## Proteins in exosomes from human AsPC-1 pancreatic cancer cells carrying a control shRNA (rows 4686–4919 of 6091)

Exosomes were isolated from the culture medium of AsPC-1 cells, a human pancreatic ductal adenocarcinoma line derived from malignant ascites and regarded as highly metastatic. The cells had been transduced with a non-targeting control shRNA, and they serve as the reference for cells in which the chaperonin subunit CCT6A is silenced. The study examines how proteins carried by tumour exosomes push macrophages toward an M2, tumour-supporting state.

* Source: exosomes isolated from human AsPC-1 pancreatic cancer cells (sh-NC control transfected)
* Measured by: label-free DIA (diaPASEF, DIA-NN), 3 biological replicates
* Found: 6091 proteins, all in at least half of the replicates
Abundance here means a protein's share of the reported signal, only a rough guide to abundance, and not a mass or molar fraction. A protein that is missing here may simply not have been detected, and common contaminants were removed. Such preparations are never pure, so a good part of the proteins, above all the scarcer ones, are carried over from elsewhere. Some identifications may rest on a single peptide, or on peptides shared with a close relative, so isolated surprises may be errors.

TMEM87B (Transmembrane protein 87B): 16 ppm, usual location: Golgi; EHBP1 (EH domain-binding protein 1): 16 ppm, usual location: cytoplasm and membrane; PLK1 (Serine/threonine-protein kinase PLK1): 16 ppm, usual location: nucleus and chromosome; SMYD5 (Protein-lysine N-trimethyltransferase SMYD5): 16 ppm, usual location: cytoplasm; RBM7 (RNA-binding protein 7): 16 ppm, usual location: nucleus and nucleoplasm; MAN1B1 (Endoplasmic reticulum mannosyl-oligosaccharide 1,2-alpha-mannosidase): 16 ppm, usual location: endoplasmic reticulum; NDUFA8 (NADH dehydrogenase [ubiquinone] 1 alpha subcomplex subunit 8): 16 ppm, usual location: mitochondrion; FLCN (Folliculin): 16 ppm, usual location: lysosome and cytoplasm; N4BP1 (NEDD4-binding protein 1): 16 ppm, usual location: cytoplasm and cytosol; TBC1D23 (TBC1 domain family member 23): 16 ppm, usual location: Golgi and cytoplasmic vesicle; ACP2 (Lysosomal acid phosphatase): 16 ppm, usual location: lysosome; DNAJA3 (DnaJ homolog subfamily A member 3, mitochondrial): 16 ppm, usual location: mitochondrion and cytoplasm; NCOA4 (Nuclear receptor coactivator 4): 16 ppm, usual location: cytoplasmic vesicle and autophagosome; TIMM44 (Mitochondrial import inner membrane translocase subunit TIM44): 16 ppm, usual location: mitochondrion; NAA11 (N-alpha-acetyltransferase 11): 16 ppm, usual location: cytoplasm and nucleus; RBM12B (RNA-binding protein 12B): 16 ppm; USP3 (Ubiquitin carboxyl-terminal hydrolase 3): 16 ppm, usual location: nucleus and cytoplasm; CLPTM1L (Lipid scramblase CLPTM1L): 16 ppm, usual location: endoplasmic reticulum.
XPR1 (Solute carrier family 53 member 1): 16 ppm, usual location: cell membrane; SRGAP1 (SLIT-ROBO Rho GTPase-activating protein 1): 16 ppm; ARIH2 (E3 ubiquitin-protein ligase ARIH2): 16 ppm, usual location: nucleus and cytoplasm; COG1 (Conserved oligomeric Golgi complex subunit 1): 16 ppm, usual location: Golgi; PITRM1 (Presequence protease, mitochondrial): 16 ppm, usual location: mitochondrion; PHKB (Phosphorylase b kinase regulatory subunit beta): 16 ppm, usual location: cell membrane; MTM1 (Myotubularin): 16 ppm, usual location: cytoplasm and cell membrane; DAP3 (Small ribosomal subunit protein mS29): 16 ppm, usual location: mitochondrion; TAF6 (Transcription initiation factor TFIID subunit 6): 16 ppm, usual location: nucleus; RAB3IP (Rab-3A-interacting protein): 16 ppm, usual location: cytoplasm and nucleus; DHRS9 (Dehydrogenase/reductase SDR family member 9): 16 ppm, usual location: microsome membrane and endoplasmic reticulum; GRAMD4 (GRAM domain-containing protein 4): 16 ppm, usual location: mitochondrion and endoplasmic reticulum; HBEGF (Proheparin-binding EGF-like growth factor): 16 ppm, usual location: secreted and extracellular space; CIAO3 (Cytosolic iron-sulfur assembly component 3): 16 ppm; STAU1 (Double-stranded RNA-binding protein Staufen homolog 1): 16 ppm, usual location: cytoplasm and rough endoplasmic reticulum; MBOAT7 (Membrane-bound acylglycerophosphatidylinositol O-acyltransferase MBOAT7): 16 ppm, usual location: endoplasmic reticulum; OSBPL3 (Oxysterol-binding protein-related protein 3): 16 ppm, usual location: endoplasmic reticulum and cytoplasm; SLC8A1 (Sodium/calcium exchanger 1): 16 ppm, usual location: cell membrane.
FLAD1 (FAD synthase): 16 ppm, usual location: mitochondrion and cytoplasm; NAGPA (N-acetylglucosamine-1-phosphodiester alpha-N-acetylglucosaminidase): 16 ppm, usual location: Golgi; INTS14 (Integrator complex subunit 14): 16 ppm, usual location: nucleus; KIF20A (Kinesin-like protein KIF20A): 16 ppm, usual location: Golgi and cytoplasm; RNF149 (E3 ubiquitin-protein ligase RNF149): 16 ppm, usual location: membrane; RNASEH2B (Ribonuclease H2 subunit B): 16 ppm, usual location: nucleus; ACVR1 (Activin receptor type-1): 16 ppm, usual location: membrane; BCAR3 (Breast cancer anti-estrogen resistance protein 3): 16 ppm, usual location: cytoplasm and cell junction; TUT7 (Terminal uridylyltransferase 7): 16 ppm, usual location: cytoplasm; MAP2K7 (Dual specificity mitogen-activated protein kinase kinase 7): 16 ppm, usual location: nucleus and cytoplasm; GOSR2 (Golgi SNAP receptor complex member 2): 16 ppm, usual location: Golgi and endoplasmic reticulum; FAR2 (Fatty acyl-CoA reductase 2): 16 ppm, usual location: peroxisome; PBRM1 (Protein polybromo-1): 16 ppm, usual location: nucleus; PCNP (PEST proteolytic signal-containing nuclear protein): 16 ppm, usual location: nucleus; CPVL (Probable serine carboxypeptidase CPVL): 16 ppm; FLRT2 (Leucine-rich repeat transmembrane protein FLRT2): 16 ppm, usual location: cell membrane and endoplasmic reticulum; NOP9 (Nucleolar protein 9): 16 ppm; SLC25A10 (Mitochondrial dicarboxylate carrier): 16 ppm, usual location: mitochondrion.
NGLY1 (Peptide-N(4)-(N-acetyl-beta-glucosaminyl)asparagine amidase): 16 ppm, usual location: cytoplasm; EPX (Eosinophil peroxidase): 16 ppm, usual location: cytoplasmic granule; UHRF1 (E3 ubiquitin-protein ligase UHRF1): 16 ppm, usual location: nucleus; PELP1 (Proline-, glutamic acid- and leucine-rich protein 1): 16 ppm, usual location: nucleus and nucleolus; CMBL (Carboxymethylenebutenolidase homolog): 16 ppm, usual location: cytoplasm and cytosol; SH2B2 (SH2B adapter protein 2): 16 ppm, usual location: cytoplasm and cell membrane; MTMR2 (Phosphatidylinositol-3,5-bisphosphate 3-phosphatase MTMR2): 16 ppm, usual location: cytoplasm and early endosome membrane; NTMT1 (N-terminal Xaa-Pro-Lys N-methyltransferase 1): 15 ppm, usual location: nucleus; NFX1 (Transcriptional repressor NF-X1): 15 ppm, usual location: nucleus; RRM2B (Ribonucleoside-diphosphate reductase subunit M2 B): 15 ppm, usual location: cytoplasm and nucleus; GCAT (2-amino-3-ketobutyrate coenzyme A ligase, mitochondrial): 15 ppm, usual location: mitochondrion and nucleus; AGAP1 (Arf-GAP with GTPase, ANK repeat and PH domain-containing protein 1): 15 ppm, usual location: cytoplasm; MMP19 (Matrix metalloproteinase-19): 15 ppm, usual location: secreted and extracellular space; TEX30 (Testis-expressed protein 30): 15 ppm; ERLEC1 (Endoplasmic reticulum lectin 1): 15 ppm, usual location: endoplasmic reticulum; NFAT5 (Nuclear factor of activated T-cells 5): 15 ppm, usual location: nucleus and cytoplasm; MEF2C (Myocyte-specific enhancer factor 2C): 15 ppm, usual location: nucleus and cytoplasm; SEPTIN3 (Neuronal-specific septin-3): 15 ppm, usual location: cytoplasm and cytoskeleton.
PTAR1 (Protein prenyltransferase alpha subunit repeat-containing protein 1): 15 ppm; ZNF658 (Zinc finger protein 658): 15 ppm, usual location: nucleus; ZDHHC3 (Palmitoyltransferase ZDHHC3): 15 ppm, usual location: Golgi; TMEM263 (Transmembrane protein 263): 15 ppm, usual location: membrane; TPRG1L (Tumor protein p63-regulated gene 1-like protein): 15 ppm, usual location: cytoplasmic vesicle and secretory vesicle; MAP2K3 (Dual specificity mitogen-activated protein kinase kinase 3): 15 ppm; TAGLN (Transgelin): 15 ppm, usual location: cytoplasm; CAMSAP3 (Calmodulin-regulated spectrin-associated protein 3): 15 ppm, usual location: cytoplasm and cytoskeleton; RNASEH2A (Ribonuclease H2 subunit A): 15 ppm, usual location: nucleus; FCSK (L-fucose kinase): 15 ppm; TRRAP (Transformation/transcription domain-associated protein): 15 ppm, usual location: nucleus; LDAH (Lipid droplet-associated hydrolase): 15 ppm, usual location: lipid droplet and endoplasmic reticulum; GNG12 (Guanine nucleotide-binding protein G(I)/G(S)/G(O) subunit gamma-12): 15 ppm, usual location: cell membrane; UTP6 (U3 small nucleolar RNA-associated protein 6 homolog): 15 ppm, usual location: nucleus and nucleolus; DCTD (Deoxycytidylate deaminase): 15 ppm; ORC4 (Origin recognition complex subunit 4): 15 ppm, usual location: nucleus; MRPL18 (Large ribosomal subunit protein uL18m): 15 ppm, usual location: mitochondrion; DNASE1L1 (Deoxyribonuclease-1-like 1): 15 ppm, usual location: endoplasmic reticulum.
IQGAP3 (Ras GTPase-activating-like protein IQGAP3): 15 ppm; NUP153 (Nuclear pore complex protein Nup153): 15 ppm, usual location: nucleus and nuclear pore complex; IVD (Isovaleryl-CoA dehydrogenase, mitochondrial): 15 ppm, usual location: mitochondrion; KIF21B (Kinesin-like protein KIF21B): 15 ppm, usual location: cytoplasm and cytoskeleton; SNX29 (Sorting nexin-29): 15 ppm; ASPN (Asporin): 15 ppm, usual location: secreted and extracellular space; AGPAT3 (1-acyl-sn-glycerol-3-phosphate acyltransferase gamma): 15 ppm, usual location: endoplasmic reticulum and nucleus; B4GALT5 (Beta-1,4-galactosyltransferase 5): 15 ppm, usual location: Golgi; BCR (Breakpoint cluster region protein): 15 ppm, usual location: postsynaptic density and cell projection; METTL9 (Protein-L-histidine N-pros-methyltransferase): 15 ppm, usual location: endoplasmic reticulum and mitochondrion; NAB2 (NGFI-A-binding protein 2): 15 ppm, usual location: nucleus; FBXO7 (F-box only protein 7): 15 ppm, usual location: cytoplasm and nucleus; TRAF6 (TNF receptor-associated factor 6): 15 ppm, usual location: cytoplasm and cell cortex; RCN3 (Reticulocalbin-3): 15 ppm, usual location: endoplasmic reticulum; LOXL4 (Lysyl oxidase homolog 4): 15 ppm, usual location: secreted and extracellular space; SSH3 (Protein phosphatase Slingshot homolog 3): 15 ppm, usual location: cytoplasm and cytoskeleton; AMMECR1 (Nuclear protein AMMECR1): 15 ppm, usual location: nucleus; COG4 (Conserved oligomeric Golgi complex subunit 4): 15 ppm, usual location: cytoplasm and cytosol.
REPIN1 (DNA-binding protein REPIN1): 15 ppm, usual location: nucleus and cytoplasm; CXADR (Coxsackievirus and adenovirus receptor): 15 ppm, usual location: cell membrane and basolateral cell membrane; LLGL1 (Lethal(2) giant larvae protein homolog 1): 15 ppm, usual location: early endosome membrane and Golgi; PTPRS (Receptor-type tyrosine-protein phosphatase S): 15 ppm, usual location: cell membrane and cell projection; TSPAN1 (Tetraspanin-1): 15 ppm, usual location: cell membrane and lysosome; TNC (Tenascin): 15 ppm, usual location: secreted and extracellular space; BORCS5 (BLOC-1-related complex subunit 5): 15 ppm, usual location: lysosome; PPP4R3B (Serine/threonine-protein phosphatase 4 regulatory subunit 3B): 15 ppm, usual location: cytoplasm and cytoskeleton; OSBPL1A (Oxysterol-binding protein-related protein 1): 15 ppm, usual location: late endosome; MST1 (Hepatocyte growth factor-like protein): 15 ppm, usual location: secreted; DSG2 (Desmoglein-2): 15 ppm, usual location: cell membrane and cell junction; IRAK4 (Interleukin-1 receptor-associated kinase 4): 15 ppm, usual location: cytoplasm; BCKDHA (2-oxoisovalerate dehydrogenase subunit alpha, mitochondrial): 15 ppm, usual location: mitochondrion; CTNNB1 (Catenin beta-1): 15 ppm, usual location: cytoplasm and nucleus; SHCBP1 (SHC SH2 domain-binding protein 1): 15 ppm, usual location: midbody and cytoplasm; MYO10 (Unconventional myosin-X): 15 ppm, usual location: cytoplasm and cytosol; UMAD1 (UBAP1-MVB12-associated (UMA)-domain containing protein 1): 15 ppm; NXN (Nucleoredoxin): 15 ppm, usual location: cytoplasm and cytosol.
SATB1 (DNA-binding protein SATB1): 15 ppm, usual location: nucleus and pml body; TRIP11 (Thyroid receptor-interacting protein 11): 15 ppm, usual location: Golgi and cytoplasm; NCKIPSD (NCK-interacting protein with SH3 domain): 15 ppm, usual location: nucleus; ATG4A (Cysteine protease ATG4A): 15 ppm, usual location: cytoplasm; BMPR2 (Bone morphogenetic protein receptor type-2): 15 ppm, usual location: cell membrane; KANK1 (KN motif and ankyrin repeat domain-containing protein 1): 15 ppm, usual location: cytoplasm and cell cortex; MPI (Mannose-6-phosphate isomerase): 15 ppm, usual location: cytoplasm; SMCR8 (Guanine nucleotide exchange protein SMCR8): 15 ppm, usual location: cytoplasm and nucleus; MRPL49 (Large ribosomal subunit protein mL49): 15 ppm, usual location: mitochondrion; PCSK6 (Proprotein convertase subtilisin/kexin type 6): 15 ppm, usual location: secreted and endoplasmic reticulum; LBR (Delta(14)-sterol reductase LBR): 15 ppm, usual location: nucleus and endoplasmic reticulum; ARPIN (Arpin): 15 ppm, usual location: cell projection and lamellipodium; VAT1L (Synaptic vesicle membrane protein VAT-1 homolog-like): 15 ppm; EIF4ENIF1 (Eukaryotic translation initiation factor 4E transporter): 15 ppm, usual location: cytoplasm and p-body; DBT (Lipoamide acyltransferase component of branched-chain alpha-keto acid dehydrogenase complex, mitochondrial): 15 ppm, usual location: mitochondrion; OXR1 (Oxidation resistance protein 1): 15 ppm, usual location: mitochondrion; GMEB2 (Glucocorticoid modulatory element-binding protein 2): 15 ppm, usual location: nucleus and cytoplasm; MRPL11 (Large ribosomal subunit protein uL11m): 15 ppm, usual location: mitochondrion.
TSPAN15 (Tetraspanin-15): 15 ppm, usual location: cell membrane and late endosome membrane; SLC23A3 (Solute carrier family 23 member 3): 15 ppm, usual location: membrane; OCIAD1 (OCIA domain-containing protein 1): 15 ppm, usual location: endosome; SHOC2 (Leucine-rich repeat protein SHOC-2): 15 ppm, usual location: cytoplasm and nucleus; SEPTIN10 (Septin-10): 15 ppm, usual location: cytoplasm and cytoskeleton; DTNBP1 (Dysbindin): 15 ppm, usual location: cytoplasm and cytoplasmic vesicle membrane; USP11 (Ubiquitin carboxyl-terminal hydrolase 11): 15 ppm, usual location: nucleus and cytoplasm; HEATR1 (HEAT repeat-containing protein 1): 15 ppm, usual location: nucleus and nucleolus; ANOS1 (Anosmin-1): 15 ppm, usual location: cell membrane and secreted; RPP40 (Ribonuclease P protein subunit p40): 15 ppm, usual location: nucleus and nucleolus; PIEZO1 (Piezo-type mechanosensitive ion channel component 1): 15 ppm, usual location: endoplasmic reticulum and cell membrane; RBP1 (Retinol-binding protein 1): 15 ppm, usual location: cytoplasm and lipid droplet; UBL7 (Ubiquitin-like protein 7): 15 ppm; GOLPH3L (Golgi phosphoprotein 3-like): 15 ppm, usual location: Golgi; CDK2AP1 (Cyclin-dependent kinase 2-associated protein 1): 15 ppm, usual location: nucleus and chromosome; PEX11B (Peroxisomal membrane protein 11B): 15 ppm, usual location: peroxisome; EXT2 (Exostosin-2): 15 ppm, usual location: Golgi and endoplasmic reticulum; FARP2 (FERM, ARHGEF and pleckstrin domain-containing protein 2): 15 ppm.
CNOT8 (CCR4-NOT transcription complex subunit 8): 15 ppm, usual location: cytoplasm and nucleus; ERMAP (Erythroid membrane-associated protein): 15 ppm, usual location: cell membrane and cytoplasm; MED30 (Mediator of RNA polymerase II transcription subunit 30): 15 ppm, usual location: nucleus; SCFD2 (Sec1 family domain-containing protein 2): 15 ppm; SIK3 (Serine/threonine-protein kinase SIK3): 15 ppm, usual location: cytoplasm; PNPLA6 (Patatin-like phospholipase domain-containing protein 6): 15 ppm, usual location: endoplasmic reticulum; EGLN1 (Egl nine homolog 1): 15 ppm, usual location: cytoplasm and nucleus; DYRK1A (Dual specificity tyrosine-phosphorylation-regulated kinase 1A): 15 ppm, usual location: nucleus; CD93 (Complement component C1q receptor): 15 ppm, usual location: cell membrane; KIF16B (Kinesin-like protein KIF16B): 15 ppm, usual location: cytoplasm and cytoskeleton; HS3ST1 (Heparan sulfate glucosamine 3-O-sulfotransferase 1): 15 ppm, usual location: Golgi; PNO1 (RNA-binding protein PNO1): 15 ppm, usual location: nucleus and nucleolus; UQCC2 (Ubiquinol-cytochrome c reductase complex assembly factor 2): 14 ppm, usual location: mitochondrion; EXOC6B (Exocyst complex component 6B): 14 ppm; CRYGC (Gamma-crystallin C): 14 ppm; HECA (Headcase protein homolog): 14 ppm; PDXP (Chronophin): 14 ppm, usual location: cytoplasm and cytosol; POLR3C (DNA-directed RNA polymerase III subunit RPC3): 14 ppm, usual location: nucleus.
COG2 (Conserved oligomeric Golgi complex subunit 2): 14 ppm, usual location: Golgi; PLD1 (Phospholipase D1): 14 ppm, usual location: cytoplasm and perinuclear region; KRI1 (Protein KRI1 homolog): 14 ppm; RBX1 (E3 ubiquitin-protein ligase RBX1): 14 ppm, usual location: cytoplasm and nucleus; HMGN1 (Non-histone chromosomal protein HMG-14): 14 ppm, usual location: nucleus and cytoplasm; CNN3 (Calponin-3): 14 ppm; TAF12 (Transcription initiation factor TFIID subunit 12): 14 ppm, usual location: nucleus; NTHL1 (Endonuclease III-like protein 1): 14 ppm, usual location: nucleus and mitochondrion; HELZ (Probable helicase with zinc finger domain): 14 ppm, usual location: nucleus; RBKS (Ribokinase): 14 ppm, usual location: cytoplasm and nucleus; KDM2A (Lysine-specific demethylase 2A): 14 ppm, usual location: nucleus and nucleoplasm; TNPO2 (Transportin-2): 14 ppm, usual location: cytoplasm and nucleus; PARP9 (Protein mono-ADP-ribosyltransferase PARP9): 14 ppm, usual location: cytoplasm and cytosol; RCBTB1 (RCC1 and BTB domain-containing protein 1): 14 ppm, usual location: nucleus; GTF2H4 (General transcription factor IIH subunit 4): 14 ppm, usual location: nucleus; PCTP (Phosphatidylcholine transfer protein): 14 ppm, usual location: cytoplasm; ARID4B (AT-rich interactive domain-containing protein 4B): 14 ppm, usual location: nucleus and cytoplasm; ACAD8 (Isobutyryl-CoA dehydrogenase, mitochondrial): 14 ppm, usual location: mitochondrion.
TARBP1 (tRNA (guanosine(18)-2'-O)-methyltransferase TARBP1): 14 ppm; DHPS (Deoxyhypusine synthase): 14 ppm; MMP1 (Interstitial collagenase): 14 ppm, usual location: secreted and extracellular space; CYBC1 (Cytochrome b-245 chaperone 1): 14 ppm, usual location: endoplasmic reticulum; TAB2 (TGF-beta-activated kinase 1 and MAP3K7-binding protein 2): 14 ppm, usual location: membrane and endosome membrane; SMAD3 (Mothers against decapentaplegic homolog 3): 14 ppm, usual location: cytoplasm and nucleus; CYTH1 (Cytohesin-1): 14 ppm, usual location: cell membrane and cytoplasm; MTCH1 (Mitochondrial carrier homolog 1): 14 ppm, usual location: mitochondrion; TASOR (Protein TASOR): 14 ppm, usual location: nucleus and chromosome; RGPD3 (RanBP2-like and GRIP domain-containing protein 3): 14 ppm; CHD1L (Chromodomain-helicase-DNA-binding protein 1-like): 14 ppm, usual location: nucleus and chromosome; SLC9A6 (Sodium/hydrogen exchanger 6): 14 ppm, usual location: endosome membrane and recycling endosome membrane; NAIP (Baculoviral IAP repeat-containing protein 1): 14 ppm; CXorf38 (Uncharacterized protein CXorf38): 14 ppm; ITGB1BP1 (Integrin beta-1-binding protein 1): 14 ppm, usual location: nucleus and cytoplasm; FCN1 (Ficolin-1): 14 ppm, usual location: secreted and cell membrane; PDGFB (Platelet-derived growth factor subunit B): 14 ppm, usual location: secreted; RNF214 (RING finger protein 214): 14 ppm.
EIF4EBP1 (Eukaryotic translation initiation factor 4E-binding protein 1): 14 ppm, usual location: cytoplasm and nucleus; SLC16A7 (Monocarboxylate transporter 2): 14 ppm, usual location: cell membrane and basolateral cell membrane; ANAPC16 (Anaphase-promoting complex subunit 16): 14 ppm, usual location: cytoplasm and nucleus; SMYD2 (N-lysine methyltransferase SMYD2): 14 ppm, usual location: cytoplasm and cytosol; ELP4 (Elongator complex protein 4): 14 ppm, usual location: cytoplasm and nucleus; TRMT112 (Multifunctional methyltransferase subunit TRM112-like protein): 14 ppm, usual location: nucleus and nucleoplasm; UBP1 (Upstream-binding protein 1): 14 ppm, usual location: nucleus; AGPAT5 (1-acyl-sn-glycerol-3-phosphate acyltransferase epsilon): 14 ppm, usual location: endoplasmic reticulum and nucleus; MTR (Methionine synthase): 14 ppm, usual location: cytoplasm; DNAJC9 (DnaJ homolog subfamily C member 9): 14 ppm, usual location: nucleus and cytoplasm; CHM (Rab proteins geranylgeranyltransferase component A 1): 14 ppm, usual location: cytoplasm and cytosol; TK1 (Thymidine kinase, cytosolic): 14 ppm, usual location: cytoplasm; COQ8A (Atypical kinase COQ8A, mitochondrial): 14 ppm, usual location: mitochondrion; NRROS (Transforming growth factor beta activator LRRC33): 14 ppm, usual location: cell membrane and endoplasmic reticulum; INPP5B (Type II inositol 1,4,5-trisphosphate 5-phosphatase): 14 ppm, usual location: cytoplasm and cytosol; FAM114A2 (Protein FAM114A2): 14 ppm; TNFRSF10A (Tumor necrosis factor receptor superfamily member 10A): 14 ppm, usual location: cell membrane and membrane raft; VEZF1 (Vascular endothelial zinc finger 1): 14 ppm, usual location: nucleus.